== Small molecules in an ethanol extract of prepared potato ==

Prepared potato was extracted with ethanol and measured by reversed-phase liquid chromatography coupled to tandem mass spectrometry in positive mode. Names were assigned by library matching of fragment spectra, which recovers a small fraction of the metabolites present.

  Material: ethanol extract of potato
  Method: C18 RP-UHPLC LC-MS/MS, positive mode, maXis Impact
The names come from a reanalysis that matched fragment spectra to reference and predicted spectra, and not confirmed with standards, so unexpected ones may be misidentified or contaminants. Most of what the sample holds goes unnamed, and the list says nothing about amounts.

  Feruloyltyramine
  Phenylalanyl-tryptophan
  Piperolein B
  Piperylin
  Tryptophan
  Tyrosine

Feruloyltyramine is a phenolic amide known from potato tubers and peel. The pepper amides piperolein B and piperylin are black pepper constituents and most likely come from seasoning rather than the potato itself.